== Arabidopsis thaliana Putative pentatricopeptide repeat-containing protein At3g23330 (PCMP-H32) ==

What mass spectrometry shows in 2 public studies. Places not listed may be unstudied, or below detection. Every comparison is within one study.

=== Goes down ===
- Arabidopsis thaliana plants | nitrogen starvation vs control with nitrogen, in atg5 knockout | 2.3× (n=4)
- Arabidopsis thaliana plants | nitrogen starvation vs control with nitrogen, in atg8 nine-gene mutant | 2.2× (n=4)

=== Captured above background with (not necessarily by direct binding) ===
- anti-HA pull-downs from mitochondria purified from Arabidopsis thaliana | mtIF3-HA pull-down vs wild-type control pull-down | quantified only in mtIF3-HA (n=2)